**Proximity partners of the LIM adaptor PINCH in mouse pancreatic fibroblasts (BioID)**

PINCH is a LIM-domain adaptor that, with ILK and parvin, forms the IPP complex at integrin adhesions, and it also binds RSU1. It was fused to the biotin ligase BirA* and expressed in im-PSC-C2 mouse pancreatic fibroblasts. After biotin labelling, proteins were purified on streptavidin and compared with those from cells expressing BirA* alone.

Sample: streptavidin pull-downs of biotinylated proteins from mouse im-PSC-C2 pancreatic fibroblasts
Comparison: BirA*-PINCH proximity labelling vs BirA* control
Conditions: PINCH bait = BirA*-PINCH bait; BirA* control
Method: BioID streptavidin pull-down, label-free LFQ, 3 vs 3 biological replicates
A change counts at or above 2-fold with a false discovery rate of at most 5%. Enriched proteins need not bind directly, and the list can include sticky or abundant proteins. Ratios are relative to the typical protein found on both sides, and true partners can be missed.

Of 243 proteins tested, 30 were enriched.

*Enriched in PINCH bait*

| Symbol | Protein id | Protein | Fold change | Same direction in |
| --- | --- | --- | --- | --- |
| Tns3 | Q5SSZ5 | Tensin-3 | 52x | 3/3 |
| Peak1 | Q69Z38 | Inactive tyrosine-protein kinase PEAK1 | 39x | 3/3 |
| Tln1 | P26039 | Talin-1 | 12x | 3/3 |
| Kank2 | Q8BX02 | KN motif and ankyrin repeat domain-containing protein 2 | 9.1x | 3/3 |
| Lama5 | Q61001 | Laminin subunit alpha-5 | 3.4x | 3/3 |
| Raph1 | F2Z3U3 | Ras association (RalGDS/AF-6) and pleckstrin homology domains 1 | 3.2x | 3/3 |
| Sipa1 | P46062 | Signal-induced proliferation-associated protein 1 | 3x | 3/3 |
| Prdx2 | Q61171 | Peroxiredoxin-2 | 2.7x | 2/2 |
| Prdx1 | P35700 | Peroxiredoxin-1 | 2.7x | 3/3 |
| Lpp | Q8BFW7 | Lipoma-preferred partner homolog | 2.6x | 3/3 |
| Prdx4 | O08807 | Peroxiredoxin-4 | 2.6x | 3/3 |
| Mif | P34884 | Macrophage migration inhibitory factor | 2.5x | 3/3 |
| Pak2 | Q8CIN4 | Serine/threonine-protein kinase PAK 2 | 2.4x | 3/3 |
| Ywhaq | P68254 | 14-3-3 protein theta | 2.4x | 2/2 |
| Lox | P28301 | Protein-lysine 6-oxidase | 2.2x | 3/3 |
| Rnh1 | Q91VI7 | Ribonuclease inhibitor | 2.2x | 3/3 |
| Erc1 | Q99MI1 | ELKS/Rab6-interacting/CAST family member 1 | 2.1x | 3/3 |
| Hspg2 | Q05793 | Basement membrane-specific heparan sulfate proteoglycan core protein | 2x | 3/3 |

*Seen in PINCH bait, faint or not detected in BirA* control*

| Symbol | Accession | Protein | Replicates detected |
| --- | --- | --- | --- |
| Ilk | O55222 | Scaffold protein ILK | 3/3 |
| Parva | Q9EPC1 | Alpha-parvin | 3/3 |
| Tns1 | E9Q0S6 | Tensin-1 | 3/3 |
| Rsu1 | Q01730 | Ras suppressor protein 1 | 3/3 |
| Fermt2 | Q8CIB5 | Fermitin family homolog 2 | 3/3 |
| Pxn | Q8VI36 | Paxillin | 3/3 |
| Ptk2 | P34152 | Focal adhesion kinase 1 | 3/3 |
| Arhgap22 | Q8BL80 | Rho GTPase-activating protein 22 | 3/3 |
| Erbin | Q80TH2 | Erbin | 3/3 |
| Parvb | Q9ES46 | Beta-parvin | 3/3 |
| Phldb1 | Q6PDH0 | Pleckstrin homology-like domain family B member 1 | 3/3 |
| Usp6nl | Q80XC3 | USP6 N-terminal-like protein | 3/3 |

ILK, α- and β-parvin and RSU1 are detected only with the bait, matching the known PINCH-containing complexes. Talin-1, kindlin-2, FAK, paxillin and tensins are also present, placing PINCH within the integrin adhesion. Peroxiredoxins and MIF show modest enrichment of uncertain meaning.